STXBP1 Uncharacterized protein, Cavia porcellus

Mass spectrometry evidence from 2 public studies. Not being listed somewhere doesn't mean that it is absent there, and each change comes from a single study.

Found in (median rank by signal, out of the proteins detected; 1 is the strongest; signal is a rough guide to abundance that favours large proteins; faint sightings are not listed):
retina  no. 50 of 6600 (1 study)
choroid  no. 470 of 6700 (1 study)
sclera  no. 840 of 6100 (1 study)
cochlea  no. 430 of 1300 (1 study)